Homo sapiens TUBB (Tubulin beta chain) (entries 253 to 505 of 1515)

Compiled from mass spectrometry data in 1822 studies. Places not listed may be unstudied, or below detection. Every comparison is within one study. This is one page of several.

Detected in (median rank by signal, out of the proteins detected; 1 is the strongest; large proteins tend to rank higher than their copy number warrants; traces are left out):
SW480 cells [#45 of 6700 (8 studies, middle half 30 to 280)]
Panc 10.05 cells [#41 of 5500 (1 study)]
U251 cells [#41 of 5400 (3 studies, 35 to 59)]
A549-ACE2 cells (Homo sapiens with Severe acute respiratory syndrome coronavirus 2) [#42 of 5700 (3 studies, 9 to 2700)]
oral squamous cell carcinoma tissue [#23 of 1700 (1 study)]
HK-2 cells [#38 of 4600 (2 studies, 30 to 46)]
WPMY-1 cells [#31 of 3100 (1 study)]
middle temporal gyrus [#32 of 3200 (1 study)]
SaOS-2 cells [#42 of 5400 (2 studies, 2 to 81)]
PeTa cells [#35 of 3700 (1 study)]
dermal fibroblasts [#41 of 5000 (9 studies, middle half 26 to 50)]
SK-MEL-2 cells [#47 of 6600 (1 study)]
iPSC-derived cardiomyocytes [#40 of 4600 (8 studies, middle half 24 to 82)]
iPSC-derived podocytes [#34 of 3400 (1 study)]
HEK293T cells [#40 of 4700 (48 studies, middle half 13 to 80)]
kidney cortex [#33 of 3100 (3 studies, 20 to 320)]
RERF-LC-KJ cells [#34 of 3300 (1 study)]
SUM159PT cells [#44 of 5600 (6 studies, 14 to 190)]
HUVEC-CS cells [#46 of 5900 (1 study)]
placental villi (Homo sapiens with Zika virus) [#34 of 3200 (1 study)]
T cells [#37 of 3700 (7 studies, 7 to 100)]
trigeminal ganglion [#29 of 2300 (1 study)]
Ishikawa cells [#44 of 5400 (2 studies, 22 to 67)]
ACH-3P cells [#31 of 2600 (1 study)]
A549-ACE2 cells [#46 of 5700 (3 studies, 11 to 2900)]
CHLA-266 cells [#32 of 2700 (1 study)]
differentiated neurons [#35 of 3200 (1 study)]
MelJuSo cells [#44 of 5000 (2 studies, 15 to 73)]
cultured adipocytes [#48 of 6000 (1 study)]
A375 cells [#46 of 5500 (15 studies, middle half 34 to 76)]
pancreatic cancer cell lines [#37 of 3500 (1 study)]
HT-29 cells [#53 of 7100 (6 studies, 17 to 1900)]
cardiac fibroblasts [#36 of 3200 (2 studies, 17 to 54)]
lymphoma cell lines [#60 of 9100 (1 study)]
T-REx-293 cells [#53 of 7100 (2 studies, 32 to 74)]
umbilical vein endothelial cells [#40 of 4100 (6 studies, 15 to 170)]
HFE cells [#26 of 1700 (1 study)]
MDA-MB-231 cells [#41 of 4200 (39 studies, middle half 22 to 100)]
LN-229 cells [#28 of 2000 (2 studies, 7 to 50)]
SW620 cells [#46 of 5000 (6 studies, 26 to 94)]
OECM-1 cells [#53 of 6700 (1 study)]
KM12 cells [#49 of 5500 (2 studies, 21 to 77)]
epidermis of skin equivalent [#40 of 3700 (1 study)]
liver sinusoidal endothelial cells [#55 of 6800 (1 study)]
ERα-CALUX cells [#46 of 4700 (1 study)]
duodenum [#24 of 1300 (2 studies, 15 to 34)]
PNT1A cells [#49 of 5300 (1 study)]
keratinocytes [#43 of 4100 (6 studies, 19 to 270)]
MIA PaCa-2 cells [#48 of 5200 (12 studies, middle half 30 to 120)]
HEK293 cells [#46 of 4600 (49 studies, middle half 27 to 100)]
H9 embryonic stem cells [#46 of 4600 (1 study)]
A549-ACE2 cells (Homo sapiens with Severe acute respiratory syndrome-related coronavirus) [#52 of 5700 (1 study)]
HepG2 cells [#52 of 5700 (22 studies, middle half 19 to 120)]
cultured breast cell line [#58 of 6900 (1 study)]
cancer-associated fibroblasts [#57 of 6700 (2 studies, 27 to 87)]
high-grade glioma [#41 of 3500 (2 studies, 36 to 46)]
neural stem cell spheroids [#36 of 2600 (1 study)]
placental villi [#40 of 3200 (1 study)]
myospheres [#35 of 2500 (1 study)]
OVSAHO cells [#50 of 5000 (1 study)]
circulating osteoprogenitor cells [#38 of 2900 (1 study)]
dentate gyrus [#50 of 4900 (1 study)]
SK-MEL-28 cells [#60 of 7000 (2 studies, 30 to 90)]
sensorimotor cortex [#41 of 3200 (1 study)]
embryo [#25 of 1200 (1 study)]
HFF-1 cells (Homo sapiens with Monkeypox virus) [#40 of 3000 (1 study)]
lung alveoli [#30 of 1700 (1 study)]
GAMG cells [#62 of 7000 (2 studies, 58 to 65)]
LN-18 cells [#35 of 2300 (1 study)]
epidermal keratinocytes [#40 of 2900 (3 studies, 34 to 76)]
COR-L24 cells [#68 of 8500 (1 study)]
SK-N-SH cells (Homo sapiens with West Nile virus) [#42 of 3200 (1 study)]
MCF7 cells [#48 of 4200 (36 studies, middle half 28 to 200)]
NT2 cells [#58 of 6100 (2 studies, 34 to 83)]
DLD-1 cells [#49 of 4200 (8 studies, middle half 28 to 91)]
H460 cells [#52 of 4800 (2 studies, 19 to 86)]
placenta barrier model [#64 of 7000 (1 study)]
subplate [#22 of 830 (1 study)]
ovary [#46 of 3600 (2 studies, 24 to 69)]
cerebral arteries [#16 of 430 (1 study)]
Caki-1 cells [#32 of 1700 (2 studies, 25 to 40)]
sonicate fluid [#41 of 2700 (1 study)]
H1975 cells [#43 of 3000 (1 study)]
stem cell-derived islets [#54 of 4700 (1 study)]
HCA2 fibroblasts [#35 of 2000 (1 study)]
MRC-5 cells [#47 of 3500 (3 studies, 12 to 130)]
HLE-B3 cells [#54 of 4600 (1 study)]
NCI-H1650 cells [#46 of 3300 (1 study)]
colorectal adenoma [#58 of 5200 (2 studies, 46 to 69)]
hepatic stellate cells [#64 of 6400 (1 study)]
SK-BR-3 cells [#60 of 5600 (3 studies, 17 to 230)]
HCT-15 cells [#62 of 5900 (2 studies, 19 to 100)]
NIH:OVCAR-3 cells [#57 of 4900 (1 study)]
CD34+ bone marrow cells [#52 of 4100 (1 study)]
dermal lymphatic endothelial cells [#56 of 4600 (1 study)]
bone marrow mesenchymal stem cells [#52 of 4000 (3 studies, 10 to 1800)]
epithelial cells [#44 of 2900 (1 study)]
striatum [#24 of 840 (1 study)]
MEG-01 cells [#71 of 7300 (2 studies, 8 to 130)]
NB4 cells [#58 of 4900 (2 studies, 14 to 100)]
anterior lens capsule [#62 of 5500 (1 study)]
limbal epithelial stem cells [#54 of 4100 (1 study)]
adrenal gland [#67 of 6300 (3 studies, 27 to 110)]
A549 cells [#67 of 6200 (29 studies, middle half 38 to 220)]
SK-N-SH cells [#49 of 3300 (1 study)]
SW1710 cells [#43 of 2500 (1 study)]
H226 cells [#48 of 3100 (1 study)]
451Lu cells [#54 of 4000 (1 study)]
HCC1937 cells [#55 of 4100 (1 study)]
mitral valve [#47 of 3000 (1 study)]
pheochromocytoma cells [#52 of 3600 (1 study)]
NCI-H1975 cells [#64 of 5500 (2 studies, 63 to 65)]
SK-N-SH cells (Homo sapiens with Japanese encephalitis virus) [#49 of 3200 (1 study)]
U2OS cells [#62 of 5200 (18 studies, middle half 28 to 110)]
adipocytes [#53 of 3700 (2 studies, 18 to 88)]
iPSC-derived cardiac cells [#72 of 6800 (1 study)]
cerebellar white matter [#26 of 890 (1 study)]
MO3.13 cells [#39 of 2000 (3 studies, 25 to 66)]
A549 cells (Homo sapiens with Influenza B virus) [#64 of 5300 (1 study)]
KM12SM cells [#72 of 6700 (1 study)]
maternal-fetal contact region [#31 of 1200 (1 study)]
activated CD4+ T cells [#53 of 3400 (1 study)]
AML blasts [#69 of 5800 (2 studies, 46 to 92)]
Ewing sarcoma cells [#78 of 7300 (1 study)]
tonsil [#56 of 3600 (2 studies, 20 to 91)]
H292 cells [#38 of 1700 (1 study)]
Caki-2 cells [#28 of 910 (1 study)]
T-ALL cells [#64 of 4800 (2 studies, 51 to 78)]
dorsal subventricular zone [#26 of 770 (1 study)]
lateral ganglionic eminence [#26 of 770 (1 study)]
SK-MEL-147 cells [#84 of 8000 (1 study)]
spinal cord [#27 of 820 (1 study)]
astrocytes [#60 of 4000 (3 studies, 49 to 980)]
intermediate monocytes [#61 of 4100 (1 study)]
PC-3 and PC-3M cells [#49 of 2600 (1 study)]
breast [#49 of 2600 (5 studies, 20 to 110)]
LS174T cells [#66 of 4700 (2 studies, 24 to 110)]
KM12C cells [#79 of 6800 (1 study)]
lung fibroblasts on scaffold [#19 of 390 (1 study)]
NCH82 cells [#49 of 2600 (1 study)]
ChiPS4 cells [#60 of 3900 (1 study)]
HCC38 cells [#30 of 960 (1 study)]
iPSC-derived microglia [#67 of 4800 (4 studies, 28 to 760)]
metastatic tumor [#45 of 2100 (1 study)]
endothelial cells [#51 of 2700 (2 studies, 7 to 95)]
ovarian tumor [#85 of 7300 (3 studies, 32 to 150)]
SCaBER cells [#73 of 5400 (1 study)]
mesenchymal stem cells [#69 of 4800 (4 studies, 16 to 1300)]
MKN cells [#47 of 2200 (1 study)]
SK-N-BE(2) cells [#81 of 6600 (2 studies, 70 to 92)]
THP-1 cells [#67 of 4400 (19 studies, middle half 18 to 100)]
HepAD38 cells [#67 of 4400 (1 study)]
blood platelets [#52 of 2600 (4 studies, 37 to 70)]
iPSC-derived macrophages [#68 of 4500 (4 studies, 5 to 200)]
white matter [#46 of 2000 (6 studies, 7 to 290)]
HFE145 cells [#50 of 2400 (1 study)]
glomerulus [#39 of 1400 (5 studies, 25 to 210)]
brown adipocytes [#57 of 3100 (1 study)]
pluripotent stem cell-derived neurons [#66 of 4100 (1 study)]
lung adenocarcinoma cells [#78 of 5600 (3 studies, 57 to 140)]
organotypic epidermis [#85 of 6700 (1 study)]
mammary gland [#32 of 950 (1 study)]
CuFi-5 cells [#63 of 3700 (1 study)]
T24 cells [#57 of 3000 (3 studies, 45 to 1000)]
CD8+ T cells [#48 of 2100 (5 studies, 15 to 68)]
myoblasts [#54 of 2700 (2 studies, 29 to 80)]
RPTEC/TERT1 cells [#55 of 2700 (1 study)]
HEK293T cells (Homo sapiens with Human immunodeficiency virus 1) [#30 of 800 (1 study)]
stem cell-derived cardiomyocyte aggregates [#67 of 4000 (1 study)]
DU145 cells [#84 of 6200 (2 studies, 6 to 160)]
colon organoids [#62 of 3300 (3 studies, 24 to 160)]
3D bone model [#62 of 3300 (1 study)]
T47D cells [#70 of 4300 (8 studies, middle half 12 to 370)]
induced regulatory T cells [#64 of 3500 (1 study)]
paraganglioma [#64 of 3500 (1 study)]
breast tumor [#66 of 3700 (8 studies, middle half 43 to 100)]
MDA-MB-468 cells [#87 of 6200 (4 studies, 10 to 280)]
HFF-1 cells (Homo sapiens with Human betaherpesvirus 5) [#79 of 5100 (1 study)]
B cells [#60 of 2900 (3 studies, 24 to 4600)]
mature scar [#42 of 1400 (1 study)]
VM-Cub-1 cells [#55 of 2400 (1 study)]
prostate cancer cells [#76 of 4500 (4 studies, 16 to 830)]
glioblastoma cells [#68 of 3600 (7 studies, 15 to 650)]
head and neck squamous cell carcinoma tumor [#110 of 9200 (1 study)]
medial ganglionic eminence [#32 of 760 (1 study)]
iPSC-derived myoblasts [#88 of 5700 (1 study)]
HCT116 cells [#86 of 5400 (32 studies, middle half 46 to 140)]
Huh7 cells [#94 of 6500 (14 studies, middle half 43 to 180)]
aortic endothelial cells [#92 of 6100 (2 studies, 24 to 160)]
LM3 cells [#87 of 5300 (1 study)]
menstrual blood-derived mesenchymal stem cells [#43 of 1300 (1 study)]
H1688 cells [#56 of 2200 (1 study)]
EBC-1 cells [#85 of 5000 (2 studies, 37 to 130)]
cultured cancer cells [#110 of 8300 (1 study)]
HPNE cells [#62 of 2600 (2 studies, 7 to 120)]
amniotic fluid cells [#63 of 2700 (1 study)]
RD cells [#110 of 7700 (2 studies, 31 to 180)]
U-87 MG cells [#88 of 5200 (4 studies, 19 to 950)]
peripheral blood mononuclear cells [#96 of 6100 (4 studies, 28 to 4400)]
A431/CCKBR cells [#73 of 3500 (1 study)]
internal thoracic artery endothelial cells [#68 of 3000 (1 study)]
cartilage [#31 of 620 (1 study)]
WM989-A6-G3 cells [#21 of 280 (1 study)]
meningioma [#34 of 760 (2 studies, 27 to 42)]
vertebra [#95 of 5700 (1 study)]
SKOV3-IP1 cells [#100 of 6300 (1 study)]
bone marrow reticulocytes [#53 of 1700 (1 study)]
MCF10A cells [#75 of 3400 (11 studies, middle half 44 to 110)]
tumor pericytes [#96 of 5600 (1 study)]
peripheral blood leukemia cells [#97 of 5600 (3 studies, 56 to 120)]
lymph node [#58 of 2000 (1 study)]
trophectoderm stem cells [#71 of 3000 (1 study)]
SQ20B cells [#74 of 3200 (1 study)]
THP-1 cells (Homo sapiens with Mycobacterium marinum) [#72 of 3100 (1 study)]
HPAC cells [#86 of 4300 (2 studies, 77 to 95)]
femoral artery [#80 of 3600 (1 study)]
HSMM-C3 cells [#85 of 4100 (1 study)]
olfactory bulb [#73 of 3000 (2 studies, 70 to 76)]
entorhinal cortex [#93 of 4800 (1 study)]
fibroblasts [#100 of 5700 (6 studies, 11 to 1800)]
U937 cells [#100 of 5800 (5 studies, 12 to 350)]
SGBS preadipocytes [#69 of 2600 (1 study)]
meibomian gland carcinoma cells [#83 of 3800 (1 study)]
Calu-3 cells (Homo sapiens with Severe acute respiratory syndrome coronavirus 2) [#120 of 7400 (4 studies, 11 to 390)]
leukemic stem/progenitor cells [#120 of 7800 (1 study)]
OMM2.3 cells [#80 of 3300 (1 study)]
myoblasts (Homo sapiens with Zika virus) [#80 of 3300 (1 study)]
epithelium overlying fibroblastic foci [#71 of 2500 (1 study)]
differentiated SH-SY5Y cells [#52 of 1300 (1 study)]
hepatic progenitor cells [#83 of 3400 (1 study)]
EA.hy926 cells [#130 of 7900 (2 studies, 10 to 240)]
HEK293T cells (Homo sapiens with Human immunodeficiency virus 2) [#41 of 820 (1 study)]
OE19 cells [#82 of 3200 (1 study)]
Purkinje cells [#84 of 3400 (1 study)]
fibroblastic foci [#64 of 2000 (2 studies, 36 to 93)]
glioblastoma tumor [#81 of 3100 (1 study)]
PANC-1 and stellate cell co-culture [#68 of 2200 (1 study)]
THP-1 cells (Homo sapiens with Semliki Forest virus) [#100 of 4900 (1 study)]
BLM cells [#130 of 7700 (1 study)]
RC-K8 cells [#130 of 7800 (1 study)]
peripheral blood leukocytes [#93 of 4100 (1 study)]
monocyte-derived macrophages [#86 of 3400 (11 studies, middle half 42 to 170)]
monocytes [#80 of 2900 (4 studies, 36 to 150)]
thyroid [#65 of 1900 (3 studies, 49 to 96)]
endometrial organoids [#48 of 1100 (1 study)]
CD4+ T cells [#77 of 2700 (5 studies, 32 to 150)]
triple-negative breast cancer cells [#71 of 2300 (1 study)]
JeKo-1 cells [#110 of 5500 (1 study)]
HepaRG cells [#71 of 2200 (3 studies, 43 to 200)]
colorectal tumor [#96 of 4000 (5 studies, 79 to 150)]
vestibular schwannoma [#35 of 530 (1 study)]
uterosacral ligament [#45 of 870 (1 study)]
premotor cortex [#93 of 3700 (1 study)]